# Klk1b5 – Kallikrein 1-related peptidase b5, Mus musculus

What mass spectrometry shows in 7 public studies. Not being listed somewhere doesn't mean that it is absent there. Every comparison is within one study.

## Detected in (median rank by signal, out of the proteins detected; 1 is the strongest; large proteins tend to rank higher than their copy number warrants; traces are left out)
saliva [no. 34 of 2700 (1 study)]
submandibular gland [no. 620 of 3900 (1 study)]
tear fluid [no. 400 of 1100 (1 study)]
colon (Mus musculus with Citrobacter rodentium) [no. 1800 of 4700 (1 study)]
pancreas [no. 2700 of 7000 (3 studies, 1000 to 3700)]

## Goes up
cerulein-induced acute pancreatitis vs sham, in pancreas of mice: 1.6x (n=6)